Title: UBE2M UBC core domain-containing protein in Gallus gallus

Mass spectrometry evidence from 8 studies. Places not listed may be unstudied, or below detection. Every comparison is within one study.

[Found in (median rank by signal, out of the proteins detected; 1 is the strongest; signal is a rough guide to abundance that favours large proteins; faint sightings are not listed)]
  brain	#630 of 6300 (1 study)
  midbrain	#680 of 5800 (1 study)
  chondrogenic micromass culture	#970 of 5900 (1 study)
  breast muscle	#540 of 1300 (1 study)
  liver	#1300 of 5300 (1 study)
  bursa of Fabricius (Gallus gallus with Reticuloendotheliosis virus)	#1300 of 5600 (1 study)
  DT40 cells	#2100 of 4100 (1 study)

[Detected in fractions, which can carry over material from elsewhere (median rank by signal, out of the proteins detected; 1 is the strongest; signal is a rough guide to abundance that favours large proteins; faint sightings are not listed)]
  DT40 cells, chromatin	#840 of 5700 (1 study)

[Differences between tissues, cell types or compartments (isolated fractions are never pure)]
  migrasomes (collagen) vs cell body [Gallus gallus embryo cells]: 1.4x lower (n=3)
  migrasomes (trypsin) vs cell body [Gallus gallus embryo cells]: 1.6x lower (n=2)